## NP_001230627.1, 1,2-dihydroxy-3-keto-5-methylthiopentene dioxygenase, Sus scrofa

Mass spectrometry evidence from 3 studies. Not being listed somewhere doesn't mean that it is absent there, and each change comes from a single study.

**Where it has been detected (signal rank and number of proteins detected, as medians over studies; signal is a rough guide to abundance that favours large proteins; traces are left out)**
  muscle satellite cells | rank 950 of 2700 (1 study)
  skeletal muscle | rank 1100 of 2100 (1 study)
  heart | rank 1100 of 1700 (1 study)